# Proteome of human gingival keratinocytes (HGEK-16) co-infected with Aggregatibacter aphrophilus HK83 and A. actinomycetemcomitans JP2 [1-276 of 3322]

Immortalized human gingival keratinocytes were co-infected for 24 hours with wild-type Aggregatibacter aphrophilus HK83 and the highly leukotoxic A. actinomycetemcomitans strain JP2, at a 3:1 ratio. A. actinomycetemcomitans is a pathobiont linked to aggressive periodontitis. A. aphrophilus can kill it with its type VI secretion system, a contractile machine that injects toxic effectors into neighbouring bacteria.

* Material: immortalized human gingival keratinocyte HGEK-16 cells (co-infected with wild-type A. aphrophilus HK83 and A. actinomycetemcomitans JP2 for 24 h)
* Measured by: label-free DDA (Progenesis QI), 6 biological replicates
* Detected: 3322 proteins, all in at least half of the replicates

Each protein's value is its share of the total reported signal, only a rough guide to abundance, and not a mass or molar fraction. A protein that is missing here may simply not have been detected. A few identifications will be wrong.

gene	accession	protein name	matched species	amount (ppm)
KRT5	P13647	Keratin, type II cytoskeletal 5	Homo sapiens	39000
ACTB/POTEI/POTEJ	P60709	Actin, cytoplasmic 1	Homo sapiens	34000
KRT17	Q04695	Keratin, type I cytoskeletal 17	Homo sapiens	29000
KRT14	P02533	Keratin, type I cytoskeletal 14	Homo sapiens	27000
HSPB1	P04792	Heat shock protein beta-1	Homo sapiens	20000
TUBA1C	Q9BQE3	Tubulin alpha-1C chain	Homo sapiens	14000
ENO1	P06733	Alpha-enolase	Homo sapiens	13000
GAPDH	P04406	Glyceraldehyde-3-phosphate dehydrogenase	Homo sapiens	12000
TUBB	P07437	Tubulin beta chain	Homo sapiens	11000
PFN1	P07737	Profilin-1	Homo sapiens	8400
PPIA	P62937	Peptidyl-prolyl cis-trans isomerase A	Homo sapiens	8300
S100A11	P31949	Protein S100-A11	Homo sapiens	8000
ACTG1	P63261	Actin, cytoplasmic 2	Homo sapiens	7700
YWHAZ	P63104	14-3-3 protein zeta/delta	Homo sapiens	7600
EEF1A1	P68104	Elongation factor 1-alpha 1	Homo sapiens	7500
SFN	P31947	14-3-3 protein sigma	Homo sapiens	7100
S100A2	P29034	Protein S100-A2	Homo sapiens	6400
CFL1	P23528	Cofilin-1	Homo sapiens	6200
HSPA5	P11021	Endoplasmic reticulum chaperone BiP	Homo sapiens	6200
H2BC13	Q99880	Histone H2B type 1-L	Homo sapiens	6100
HSPA8	P11142	Heat shock cognate 71 kDa protein	Homo sapiens	5800
ANXA2	P07355	Annexin A2	Homo sapiens	5600
RPLP2	P05387	Large ribosomal subunit protein P2	Homo sapiens	5300
TMSB10	P63313	Thymosin beta-10	Homo sapiens	5300
NPM1	P06748	Nucleophosmin	Homo sapiens	5200
KRT16	P08779	Keratin, type I cytoskeletal 16	Homo sapiens	5000
PKM	P14618	Pyruvate kinase PKM	Homo sapiens	5000
KRT6A	P02538	Keratin, type II cytoskeletal 6A	Homo sapiens	4900
SLC3A2	P08195	Amino acid transporter heavy chain SLC3A2	Homo sapiens	4900
RPS27A	P62979	Ubiquitin-ribosomal protein eS31 fusion protein	Homo sapiens	4900
S100A6	P06703	Protein S100-A6	Homo sapiens	4700
HSP90AB1	P08238	Heat shock protein HSP 90-beta	Homo sapiens	4700
HSPD1	P10809	60 kDa heat shock protein, mitochondrial	Homo sapiens	4600
PDIA3	P30101	Protein disulfide-isomerase A3	Homo sapiens	4400
H2AC4/H2AC6/H2AC7/…	P04908	Histone H2A type 1-B/E	Homo sapiens	4400
ANXA1	P04083	Annexin A1	Homo sapiens	4200
TPI1	P60174	Triosephosphate isomerase	Homo sapiens	4200
TXN	P10599	Thioredoxin	Homo sapiens	4100
SET	Q01105	Protein SET	Homo sapiens	4100
TUBB4B	P68371	Tubulin beta-4B chain	Homo sapiens	3800
YWHAE	P62258	14-3-3 protein epsilon	Homo sapiens	3700
GSTP1	P09211	Glutathione S-transferase P	Homo sapiens	3700
YWHAB	P31946	14-3-3 protein beta/alpha	Homo sapiens	3700
TPT1	P13693	Translationally-controlled tumor protein	Homo sapiens	3500
HSP90AA1	P07900	Heat shock protein HSP 90-alpha	Homo sapiens	3400
HNRNPK	P61978	Heterogeneous nuclear ribonucleoprotein K	Homo sapiens	3300
ALDOA	P04075	Fructose-bisphosphate aldolase A	Homo sapiens	3200
EIF5A	P63241	Eukaryotic translation initiation factor 5A-1	Homo sapiens	3200
CALR	P27797	Calreticulin	Homo sapiens	3200
H4C1	P62805	Histone H4	Homo sapiens	3200
KRT7	P08729	Keratin, type II cytoskeletal 7	Homo sapiens	3100
CALM1/CALM2/CALM3	P0DP23	Calmodulin-1	Homo sapiens	3000
YWHAQ	P27348	14-3-3 protein theta	Homo sapiens	2900
H1-2/H1-4	P16403	Histone H1.2	Homo sapiens	2800
H2BC3/H2BC11/H2BC17/…	P33778	Histone H2B type 1-B	Homo sapiens	2800
HSPA1A/HSPA1B	P0DMV8	Heat shock 70 kDa protein 1A	Homo sapiens	2700
KRT1	P04264	Keratin, type II cytoskeletal 1	Homo sapiens	2600
HSPE1	P61604	10 kDa heat shock protein, mitochondrial	Homo sapiens	2600
RPLP0	P05388	Large ribosomal subunit protein uL10	Homo sapiens	2500
EEF2	P13639	Elongation factor 2	Homo sapiens	2500
P4HB	P07237	Protein disulfide-isomerase	Homo sapiens	2500
KRT10	P13645	Keratin, type I cytoskeletal 10	Homo sapiens	2400
HSP90B1	P14625	Endoplasmin	Homo sapiens	2400
EEF1B2	P24534	Elongation factor 1-beta	Homo sapiens	2300
NCL	P19338	Nucleolin	Homo sapiens	2200
HNRNPA2B1	P22626	Heterogeneous nuclear ribonucleoproteins A2/B1	Homo sapiens	2200
PDLIM1	O00151	PDZ and LIM domain protein 1	Homo sapiens	2200
TMSB4X	P62328	Thymosin beta-4	Homo sapiens	2200
C1QBP	Q07021	Complement component 1 Q subcomponent-binding protein, mitochondrial	Homo sapiens	2200
ATP5F1B	P06576	ATP synthase F(1) complex subunit beta, mitochondrial	Homo sapiens	2100
TAGLN2	P37802	Transgelin-2	Homo sapiens	2100
CLIC1	O00299	Chloride intracellular channel protein 1	Homo sapiens	2100
VCP	P55072	Transitional endoplasmic reticulum ATPase	Homo sapiens	2000
LDHB	P07195	L-lactate dehydrogenase B chain	Homo sapiens	2000
KRT9	P35527	Keratin, type I cytoskeletal 9	Homo sapiens	2000
LDHA	P00338	L-lactate dehydrogenase A chain	Homo sapiens	2000
S100A10	P60903	Protein S100-A10	Homo sapiens	2000
MDH2	P40926	Malate dehydrogenase, mitochondrial	Homo sapiens	2000
KRT79	Q5XKE5	Keratin, type II cytoskeletal 79	Homo sapiens	2000
FLNA	P21333	Filamin-A	Homo sapiens	2000
LMNA	P02545	Prelamin-A/C	Homo sapiens	1900
H3-4/H3C1/H3C15/…	Q16695	Histone H3.1t	Homo sapiens	1900
ATP5F1A	P25705	ATP synthase F(1) complex subunit alpha, mitochondrial	Homo sapiens	1900
KRT19	P08727	Keratin, type I cytoskeletal 19	Homo sapiens	1900
H1-5	P16401	Histone H1.5	Homo sapiens	1900
PEBP1	P30086	Phosphatidylethanolamine-binding protein 1	Homo sapiens	1900
ACTN4	O43707	Alpha-actinin-4	Homo sapiens	1800
HNRNPF	P52597	Heterogeneous nuclear ribonucleoprotein F	Homo sapiens	1800
ARHGDIA	P52565	Rho GDP-dissociation inhibitor 1	Homo sapiens	1800
SERPINB5	P36952	Serpin B5	Homo sapiens	1800
ACTN1	P12814	Alpha-actinin-1	Homo sapiens	1700
TKT	P29401	Transketolase	Homo sapiens	1700
BASP1	P80723	Brain acid soluble protein 1	Homo sapiens	1700
CANX	P27824	Calnexin	Homo sapiens	1700
ANXA5	P08758	Annexin A5	Homo sapiens	1700
PRDX1	Q06830	Peroxiredoxin-1	Homo sapiens	1600
PRDX5	P30044	Peroxiredoxin-5, mitochondrial	Homo sapiens	1600
YBX1/YBX2	P67809	Y-box-binding protein 1	Homo sapiens	1600
SERPINB2	P05120	Plasminogen activator inhibitor 2	Homo sapiens	1600
MIF	P14174	Macrophage migration inhibitory factor	Homo sapiens	1600
HNRNPA1	P09651	Heterogeneous nuclear ribonucleoprotein A1	Homo sapiens	1600
FABP5	Q01469	Fatty acid-binding protein 5	Homo sapiens	1600
EEF1D	E9PRY8	Elongation factor 1-delta	Homo sapiens	1600
YWHAG	P61981	14-3-3 protein gamma	Homo sapiens	1600
RAN	P62826	GTP-binding nuclear protein Ran	Homo sapiens	1600
PGAM1	P18669	Phosphoglycerate mutase 1	Homo sapiens	1500
TUBA4A	P68366	Tubulin alpha-4A chain	Homo sapiens	1500
HSPA9	GRP75_HUMAN	Stress-70 protein, mitochondrial	Homo sapiens	1500
HNRNPU	Q00839	Heterogeneous nuclear ribonucleoprotein U	Homo sapiens	1500
S100A14	Q9HCY8	Protein S100-A14	Homo sapiens	1500
SUMO3/SUMO2	P55854	Small ubiquitin-related modifier 3	Homo sapiens	1500
KRT2	P35908	Keratin, type II cytoskeletal 2 epidermal	Homo sapiens	1500
CYB5B	O43169	Cytochrome b5 type B	Homo sapiens	1500
PARK7	Q99497	Parkinson disease protein 7	Homo sapiens	1500
STMN1	P16949	Stathmin	Homo sapiens	1500
PCNA	P12004	Proliferating cell nuclear antigen	Homo sapiens	1500
MYL12A/MYL12B	P19105	Myosin regulatory light chain 12A	Homo sapiens	1500
FKBP1A	P62942	Peptidyl-prolyl cis-trans isomerase FKBP1A	Homo sapiens	1500
RPSA	P08865	Small ribosomal subunit protein uS2	Homo sapiens	1500
DBI	P07108	Acyl-CoA-binding protein	Homo sapiens	1400
SERPINH1	P50454	Serpin H1	Homo sapiens	1400
MYH9/MYH13	P35579	Myosin-9	Homo sapiens	1400
FASN	P49327	Fatty acid synthase	Homo sapiens	1400
CSTB	P04080	Cystatin-B	Homo sapiens	1400
HNRNPD	Q14103	Heterogeneous nuclear ribonucleoprotein D0	Homo sapiens	1300
SOD1	P00441	Superoxide dismutase [Cu-Zn]	Homo sapiens	1300
SLC25A5/SLC25A31	P05141	ADP/ATP translocase 2	Homo sapiens	1300
PGK1	P00558	Phosphoglycerate kinase 1	Homo sapiens	1300
CAPG	P40121	Macrophage-capping protein	Homo sapiens	1300
DPYSL5	Q9BPU6	Dihydropyrimidinase-related protein 5	Homo sapiens	1300
PRDX6	P30041	Peroxiredoxin-6	Homo sapiens	1200
CAPZA1	P52907	F-actin-capping protein subunit alpha-1	Homo sapiens	1200
AHCY	P23526	Adenosylhomocysteinase	Homo sapiens	1200
TUBB6	Q9BUF5	Tubulin beta-6 chain	Homo sapiens	1200
EIF4A1	P60842	Eukaryotic initiation factor 4A-I	Homo sapiens	1200
HNRNPH1	P31943	Heterogeneous nuclear ribonucleoprotein H	Homo sapiens	1200
HNRNPL	P14866	Heterogeneous nuclear ribonucleoprotein L	Homo sapiens	1200
NACA	E9PAV3	Nascent polypeptide-associated complex subunit alpha, muscle-specific form	Homo sapiens	1200
RPL12	P30050	Large ribosomal subunit protein uL11	Homo sapiens	1200
YWHAH	Q04917	14-3-3 protein eta	Homo sapiens	1200
FSCN1	Q16658	Fascin	Homo sapiens	1100
PABPC1	P11940	Polyadenylate-binding protein 1	Homo sapiens	1100
SRSF1	Q07955	Serine/arginine-rich splicing factor 1	Homo sapiens	1100
HDGF	P51858	Hepatoma-derived growth factor	Homo sapiens	1100
TRIM28	Q13263	Transcription intermediary factor 1-beta	Homo sapiens	1100
PDIA6	Q15084	Protein disulfide-isomerase A6	Homo sapiens	1100
ATP5PD	O75947	ATP synthase peripheral stalk subunit d, mitochondrial	Homo sapiens	1100
RPS2	P15880	Small ribosomal subunit protein uS5	Homo sapiens	1100
BSG	P35613	Basigin	Homo sapiens	1100
RPL17	P18621	Large ribosomal subunit protein uL22	Homo sapiens	1000
PRKCSH	K7ELL7	Glucosidase 2 subunit beta	Homo sapiens	1000
S100A16	Q96FQ6	Protein S100-A16	Homo sapiens	1000
RPS17	P08708	Small ribosomal subunit protein eS17	Homo sapiens	1000
S100A9	P06702	Protein S100-A9	Homo sapiens	1000
RPS8	P62241	Small ribosomal subunit protein eS8	Homo sapiens	1000
NME1-NME2	Q32Q12	Nucleoside diphosphate kinase	Homo sapiens	1000
SLC7A5	Q01650	Large neutral amino acids transporter small subunit 1	Homo sapiens	990
PCBP1	Q15365	Poly(rC)-binding protein 1	Homo sapiens	980
PA2G4	Q9UQ80	Proliferation-associated protein 2G4	Homo sapiens	980
RPL7A	P62424	Large ribosomal subunit protein eL8	Homo sapiens	970
TPM3	Q5HYB6	Epididymis luminal protein 189	Homo sapiens	970
SYNCRIP	O60506	Heterogeneous nuclear ribonucleoprotein Q	Homo sapiens	970
SH3BGRL3	Q9H299	SH3 domain-binding glutamic acid-rich-like protein 3	Homo sapiens	960
PPIB	P23284	Peptidyl-prolyl cis-trans isomerase B	Homo sapiens	960
CAP1	Q01518	Adenylyl cyclase-associated protein 1	Homo sapiens	960
PSMA5	P28066	Proteasome subunit alpha type-5	Homo sapiens	950
KRT18	P05783	Keratin, type I cytoskeletal 18	Homo sapiens	940
RAB7A	P51149	Ras-related protein Rab-7a	Homo sapiens	940
RPL7	P18124	Large ribosomal subunit protein uL30	Homo sapiens	920
HNRNPC	G3V4C1	Heterogeneous nuclear ribonucleoproteins C1/C2	Homo sapiens	920
CBR1	P16152	Carbonyl reductase [NADPH] 1	Homo sapiens	920
LCP1	P13796	Plastin-2	Homo sapiens	910
ATP1A1/ATP1A4	P05023	Sodium/potassium-transporting ATPase subunit alpha-1	Homo sapiens	910
MSN	P26038	Moesin	Homo sapiens	900
HNRNPDL	O14979	Heterogeneous nuclear ribonucleoprotein D-like	Homo sapiens	900
RPS19	P39019	Small ribosomal subunit protein eS19	Homo sapiens	890
CCT4	P50991	T-complex protein 1 subunit delta	Homo sapiens	890
CCT8	P50990	T-complex protein 1 subunit theta	Homo sapiens	890
ERH	P84090	Enhancer of rudimentary homolog	Homo sapiens	880
tuf	A0A142FZJ6	Elongation factor Tu	Aggregatibacter actinomycetemcomitans	880
CCT6A	P40227	T-complex protein 1 subunit zeta	Homo sapiens	870
CCT2	P78371	T-complex protein 1 subunit beta	Homo sapiens	870
AHNAK	Q09666	Neuroblast differentiation-associated protein AHNAK	Homo sapiens	870
HMGB1	P09429	High mobility group protein B1	Homo sapiens	870
GDI2	P50395	Rab GDP dissociation inhibitor beta	Homo sapiens	870
RPLP1	P05386	Large ribosomal subunit protein P1	Homo sapiens	860
RPS18	P62269	Small ribosomal subunit protein uS13	Homo sapiens	860
RANBP1	P43487	Ran-specific GTPase-activating protein	Homo sapiens	850
CLTC	Q00610	Clathrin heavy chain 1	Homo sapiens	850
RPL23A	K7EJV9	60S ribosomal protein L23a	Homo sapiens	850
RPL19	P84098	Large ribosomal subunit protein eL19	Homo sapiens	840
STIP1	P31948	Stress-induced-phosphoprotein 1	Homo sapiens	840
CKB	P12277	Creatine kinase B-type	Homo sapiens	840
CCT3	P49368	T-complex protein 1 subunit gamma	Homo sapiens	830
ARF1/ARF3	P84077	ADP-ribosylation factor 1	Homo sapiens	820
RPL4	P36578	Large ribosomal subunit protein uL4	Homo sapiens	820
EZR/CROCC	P15311	Ezrin	Homo sapiens	820
PLEC	Q15149	Plectin	Homo sapiens	820
PTMA	P06454	Prothymosin alpha	Homo sapiens	810
RPS3	P23396	Small ribosomal subunit protein uS3	Homo sapiens	810
HINT1	P49773	Adenosine 5'-monophosphoramidase HINT1	Homo sapiens	810
NAP1L1	P55209	Nucleosome assembly protein 1-like 1	Homo sapiens	810
S100A8	P05109	Protein S100-A8	Homo sapiens	780
PLS3	P13797	Plastin-3	Homo sapiens	780
MYL6	P60660	Myosin light polypeptide 6	Homo sapiens	780
FUS	P35637	RNA-binding protein FUS	Homo sapiens	770
VDAC2	P45880	Non-selective voltage-gated ion channel VDAC2	Homo sapiens	770
HLA-A	P04439	HLA class I histocompatibility antigen, A alpha chain	Homo sapiens	770
HNRNPAB	D6R9P3	Heterogeneous nuclear ribonucleoprotein A/B	Homo sapiens	770
UBE2L3	P68036	Ubiquitin-conjugating enzyme E2 L3	Homo sapiens	770
RPS7	P62081	Small ribosomal subunit protein eS7	Homo sapiens	770
RPL23	P62829	Large ribosomal subunit protein uL14	Homo sapiens	760
RPS28	P62857	Small ribosomal subunit protein eS28	Homo sapiens	760
RPL6	Q02878	Large ribosomal subunit protein eL6	Homo sapiens	750
CAPRIN1	Q14444	Caprin-1	Homo sapiens	750
SCC1398_0206865	A0A1C7C330	Membrane protein	Aggregatibacter actinomycetemcomitans	740
CBX3	Q13185	Chromobox protein homolog 3	Homo sapiens	740
IQGAP1/IQGAP2	P46940	Ras GTPase-activating-like protein IQGAP1	Homo sapiens	740
TUFM	P49411	Elongation factor Tu, mitochondrial	Homo sapiens	730
FLNB	O75369	Filamin-B	Homo sapiens	730
RPL18	Q07020	Large ribosomal subunit protein eL18	Homo sapiens	730
RPS12	P25398	Small ribosomal subunit protein eS12	Homo sapiens	720
EIF6	P56537	Eukaryotic translation initiation factor 6	Homo sapiens	710
LASP1	Q14847	LIM and SH3 domain protein 1	Homo sapiens	700
ITGA6	P23229	Integrin alpha-6	Homo sapiens	700
EIF4H	Q15056	Eukaryotic translation initiation factor 4H	Homo sapiens	700
UBA1	P22314	Ubiquitin-like modifier-activating enzyme 1	Homo sapiens	700
RPL3	P39023	Large ribosomal subunit protein uL3	Homo sapiens	700
FTH1	P02794	Ferritin heavy chain	Homo sapiens	700
RPS25	P62851	Small ribosomal subunit protein eS25	Homo sapiens	690
TXNDC5	Q8NBS9	Thioredoxin domain-containing protein 5	Homo sapiens	690
KRT15	P19012	Keratin, type I cytoskeletal 15	Homo sapiens	680
RTN4	Q9NQC3	Reticulon-4	Homo sapiens	680
XRCC5	P13010	X-ray repair cross-complementing protein 5	Homo sapiens	680
PTGES3	Q15185	Prostaglandin E synthase 3	Homo sapiens	670
ALDOC	P09972	Fructose-bisphosphate aldolase C	Homo sapiens	670
ERP29	P30040	Endoplasmic reticulum resident protein 29	Homo sapiens	670
RPS14	P62263	Small ribosomal subunit protein uS11	Homo sapiens	670
ITGB1	P05556	Integrin beta-1	Homo sapiens	660
RNH1	P13489	Ribonuclease inhibitor	Homo sapiens	660
LGALS3	P17931	Galectin-3	Homo sapiens	660
RPS4X	P62701	Small ribosomal subunit protein eS4, X isoform	Homo sapiens	660
RACK1	P63244	Small ribosomal subunit protein RACK1	Homo sapiens	660
LAMP1	P11279	Lysosome-associated membrane glycoprotein 1	Homo sapiens	650
LIMA1	F8VQE1	LIM domain and actin-binding protein 1	Homo sapiens	650
APMAP	Q9HDC9	Adipocyte plasma membrane-associated protein	Homo sapiens	650
ANP32A	P39687	Acidic leucine-rich nuclear phosphoprotein 32 family member A	Homo sapiens	650
PEDS1-UBE2V1	I3L0A0	HCG2044781	Homo sapiens	640
CARHSP1	Q9Y2V2	Calcium-regulated heat-stable protein 1	Homo sapiens	640
VDAC1	P21796	Non-selective voltage-gated ion channel VDAC1	Homo sapiens	630
DCTN2	Q13561	Dynactin subunit 2	Homo sapiens	630
RPL11	P62913	Large ribosomal subunit protein uL5	Homo sapiens	620
EEF1G	P26641	Elongation factor 1-gamma	Homo sapiens	610
PSMA7	O14818	Proteasome subunit alpha type-7	Homo sapiens	610
PSME1	Q06323	Proteasome activator complex subunit 1	Homo sapiens	610
CTTN	Q14247	Src substrate cortactin	Homo sapiens	610
FTL	P02792	Ferritin light chain	Homo sapiens	610
IFITM3	Q01628	Interferon-induced transmembrane protein 3	Homo sapiens	600
RPS20	P60866	Small ribosomal subunit protein uS10	Homo sapiens	600
CAVIN1	Q6NZI2	Caveolae-associated protein 1	Homo sapiens	600
HNRNPH3	P31942	Heterogeneous nuclear ribonucleoprotein H3	Homo sapiens	590
HLA-B	P01889	HLA class I histocompatibility antigen, B alpha chain	Homo sapiens	590
ATP2A2/ATP2A3	P16615	Sarcoplasmic/endoplasmic reticulum calcium ATPase 2	Homo sapiens	590
HSPA2	P54652	Heat shock-related 70 kDa protein 2	Homo sapiens	590
CSTA	P01040	Cystatin-A	Homo sapiens	590
UBE2N	P61088	Ubiquitin-conjugating enzyme E2 N	Homo sapiens	590
RPL9	P32969	Large ribosomal subunit protein uL6	Homo sapiens	590
TXNDC17	Q9BRA2	Thioredoxin domain-containing protein 17	Homo sapiens	590
G3BP1	Q13283	Ras GTPase-activating protein-binding protein 1	Homo sapiens	580
WDR1	O75083	WD repeat-containing protein 1	Homo sapiens	580
EIF1	P41567	Eukaryotic translation initiation factor 1	Homo sapiens	580
RPS6	P62753	Small ribosomal subunit protein eS6	Homo sapiens	580
AHNAK2	Q8IVF2	Protein AHNAK2	Homo sapiens	580
SUB1	P53999	Activated RNA polymerase II transcriptional coactivator p15	Homo sapiens	570
RPS9	P46781	Small ribosomal subunit protein uS4	Homo sapiens	570
JPT2	Q9H910	Jupiter microtubule associated homolog 2	Homo sapiens	570

Host epithelial proteins dominate: keratins, cytoskeletal proteins, glycolytic enzymes and chaperones. Bacterial ribosomal proteins and a transporter appear only at very low levels and reflect bacteria that remained with the cells after washing.